## AURKB (Aurora kinase) in Gallus gallus

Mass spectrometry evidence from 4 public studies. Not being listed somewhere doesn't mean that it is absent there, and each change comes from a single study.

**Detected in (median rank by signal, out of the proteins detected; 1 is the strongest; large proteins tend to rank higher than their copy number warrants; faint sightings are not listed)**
- DT40 cells; no. 610 of 4100 (1 study)
- midbrain; no. 2400 of 5800 (1 study)
- bursa of Fabricius (Gallus gallus with Reticuloendotheliosis virus); no. 3100 of 5600 (1 study)

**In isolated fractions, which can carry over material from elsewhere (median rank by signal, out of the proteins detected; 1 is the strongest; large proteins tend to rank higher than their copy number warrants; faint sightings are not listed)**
- DT40 cells, chromatin; no. 550 of 4200 (1 study)

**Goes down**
- day 6 vs day 1 of chondrogenic culture [chondrogenic micromass cultures from chicken embryonic limb bud chondroprogenitor cells]: 2.7-fold (n=3)